== Cytochrome c oxidase subunit 12, mitochondrial (COX12) in Saccharomyces cerevisiae [Q01519] ==

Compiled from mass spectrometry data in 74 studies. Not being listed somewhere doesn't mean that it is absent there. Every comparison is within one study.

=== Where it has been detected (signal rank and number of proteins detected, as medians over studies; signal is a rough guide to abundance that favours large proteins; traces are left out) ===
  colonies [#81 of 2500 (1 study)]
  meiotic cells [#370 of 2600 (1 study)]
  cultured cells [#780 of 3400 (58 studies, middle half 530 to 1300)]

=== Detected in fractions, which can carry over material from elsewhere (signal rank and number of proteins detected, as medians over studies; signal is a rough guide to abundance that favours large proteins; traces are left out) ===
  cultured cells, mitochondria [#100 of 2800 (5 studies, 61 to 530)]
  cultured cells, 3,000 g pellet [#230 of 3900 (1 study)]
  cultured cells, 1,000 g pellet [#260 of 3900 (1 study)]
  cultured cells, nucleus [#460 of 3300 (1 study)]
  cultured cells, 6,000 g pellet [#660 of 4000 (1 study)]
  cultured cells, vacuoles [#570 of 2100 (1 study)]

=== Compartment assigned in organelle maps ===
  mitochondrion [yeast cells]

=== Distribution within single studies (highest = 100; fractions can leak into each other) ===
  fractions of cultured cells: 3,000 g pellet 100, 1,000 g pellet 86, 6,000 g pellet 24, cytosol 1, down to 24,000 g pellet 1

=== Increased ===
  ethanol vs glucose as carbon source, wild type [Saccharomyces cerevisiae cells]: 29× (n=4)
  oleate vs glucose as carbon source [whole cells of Saccharomyces cerevisiae strain BY4741]: 2.5× (n=4)

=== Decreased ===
  ups1Δ vs wild type [Saccharomyces cerevisiae cells grown in synthetic complete glucose medium]: 3.8× (n=4)
  2 h recovery vs YPE growth, wild type [Saccharomyces cerevisiae cells]: 2.4× (n=3)
  PMR1 deletion vs wild type [Saccharomyces cerevisiae cells grown on synthetic minimal glucose medium for 24 h]: 2.1× (n=3)
  pho81 deletion vs wild type, both under phosphate starvation [Saccharomyces cerevisiae W303-derived yeast cells]: 1.7× (n=3)
  atg13 deletion vs wild type, both under nitrogen starvation [Saccharomyces cerevisiae W303-derived yeast cells]: 2.1× (n=3)
  atg13 pho81 double deletion vs wild type, both under nitrogen starvation [Saccharomyces cerevisiae W303-derived yeast cells]: 1.8× (n=3)
  8 mM DTT (2 h) vs untreated [whole-cell homogenate of Saccharomyces cerevisiae (strain SSY122) cells grown in SCD medium]: 6.6× (n=3)
  prior heat shock vs no heat shock, 1 h glucose starvation with antimycin A [haploid Saccharomyces cerevisiae cells grown in SCD medium]: 2× (n=4)

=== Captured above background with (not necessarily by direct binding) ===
  His-Hsc82 pull-down vs untagged strain pull-down [cobalt-affinity pull-downs from UV-irradiated Saccharomyces cerevisiae W303 cells]: quantified only in His-Hsc82 WT (n=3)
  intermembrane space APEX vs no APEX, wild type [streptavidin pull-downs of biotinylated proteins from isolated mitochondria of Saccharomyces cerevisiae]: 13× (n=4)

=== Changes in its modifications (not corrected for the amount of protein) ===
  S7 phosphorylation (Q01519): nitrogen starvation vs exponential growth, wild type [Saccharomyces cerevisiae wild-type cells grown in synthetic dextrose complete medium]: 1.8× lower (n=6)